# Rbm6 RNA binding motif protein 6, Rattus norvegicus

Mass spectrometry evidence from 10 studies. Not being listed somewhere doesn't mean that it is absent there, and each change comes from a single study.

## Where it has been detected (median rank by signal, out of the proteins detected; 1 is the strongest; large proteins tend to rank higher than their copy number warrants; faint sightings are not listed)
R28 cells: rank 940 of 4200 (1 study)
heart primordium: rank 1200 of 7200 (1 study)
primitive heart tube: rank 1700 of 7100 (1 study)
INS-1E cells: rank 3000 of 10000 (1 study)
INS-1 cells: rank 2800 of 5000 (1 study)
neurointermediate lobe of pituitary: rank 3700 of 7400 (2 studies, 3500 to 4000)
bone marrow mesenchymal stromal cells: rank 4200 of 7300 (1 study)
NR8383 cells: rank 4100 of 6000 (1 study)

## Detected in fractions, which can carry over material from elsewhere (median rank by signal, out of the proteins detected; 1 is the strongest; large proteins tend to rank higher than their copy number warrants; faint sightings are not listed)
INS-1E cells, nucleus: rank 510 of 9300 (1 study)

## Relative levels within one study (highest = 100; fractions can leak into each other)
fractions of INS-1E cells: nucleus 100, whole 6, membranes 2

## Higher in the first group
membrane-enriched fraction of rat L6 myoblast cell line differentiated into myotubes | 7-day myotubes vs undifferentiated myoblasts | 1.4x (n=3)

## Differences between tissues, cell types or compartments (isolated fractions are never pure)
Rattus norvegicus INS-1E cells | membrane fraction vs total lysate | 3.6x lower (n=3)
Rattus norvegicus INS-1E cells | nucleus vs total lysate | 15x higher (n=3)

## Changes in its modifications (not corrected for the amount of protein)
S1019 phosphorylation (D4ACW0): differentiated rat L6 myotubes | aripiprazole vs untreated | 3.4x lower (n=4)